rplB Large ribosomal subunit protein uL2 in Bordetella pertussis

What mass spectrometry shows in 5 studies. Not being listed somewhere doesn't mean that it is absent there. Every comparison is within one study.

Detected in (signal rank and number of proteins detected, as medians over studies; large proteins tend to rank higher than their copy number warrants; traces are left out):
- cultured cells	rank 89 of 1500 (3 studies, 77 to 260)

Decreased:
- JN1 rplN 5'-UTR mutant vs wild type [Bordetella pertussis Tohama I bacterial cells grown in Stainer-Scholte medium]: 3x (n=3)
- 18 h 45 min vs 12 h of batch culture [Bordetella pertussis Tohama I cells from batch bioreactor cultures in chemically defined Stainer-Scholte-derived medium]: 1.6x (n=3)